**LMNA (Prelamin-A/C), Macaca mulatta**

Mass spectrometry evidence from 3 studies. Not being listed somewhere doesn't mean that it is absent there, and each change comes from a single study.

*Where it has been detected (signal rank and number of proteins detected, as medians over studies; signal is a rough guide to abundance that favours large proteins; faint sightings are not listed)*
* ovary  no. 1400 of 4400 (1 study)
* uterus  no. 1600 of 4800 (1 study)
* thyroid gland  no. 3200 of 5000 (1 study)
* fallopian tube  no. 3700 of 6400 (1 study)

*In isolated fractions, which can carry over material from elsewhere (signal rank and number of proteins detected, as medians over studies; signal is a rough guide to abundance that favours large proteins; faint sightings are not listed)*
* prefrontal cortex, heat-stable fraction  no. 140 of 1200 (1 study)
* amniotic fluid, depleted of abundant proteins  no. 340 of 1300 (1 study)

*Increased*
* albumin-depleted amniotic fluid from pregnant rhesus macaques; gestation day 110 vs day 85: 1.6× (n=7)